Elongation factor 1-alpha (REFA1) in Oryza sativa

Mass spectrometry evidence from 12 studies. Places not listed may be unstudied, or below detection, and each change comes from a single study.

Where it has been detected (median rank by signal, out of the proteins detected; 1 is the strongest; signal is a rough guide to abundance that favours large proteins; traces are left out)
  leaf (Oryza sativa with Magnaporthe oryzae); #2 of 2300 (1 study)
  seed; #5 of 6000 (1 study)
  seedling; #7 of 4200 (1 study)
  shoot (Oryza sativa with Rhizoctonia solani); #8 of 4300 (1 study)
  cultured cells; #6 of 1900 (1 study)
  shoot; #9 of 4300 (1 study)
  leaf; #23 of 4500 (8 studies, middle half 5 to 44)
  leaf (Oryza sativa with Schizotetranychus oryzae); #41 of 510 (1 study)
  anther; #300 of 1700 (1 study)

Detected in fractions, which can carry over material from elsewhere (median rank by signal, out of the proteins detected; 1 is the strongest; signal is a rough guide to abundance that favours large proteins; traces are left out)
  shoot, extracellular vesicles; #62 of 3900 (1 study)
  shoot, extracellular vesicles (Oryza sativa with Rhizoctonia solani); #82 of 3300 (1 study)

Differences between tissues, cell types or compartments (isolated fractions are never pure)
  seed vs leaf, in Oryza sativa: 2x higher (n=3)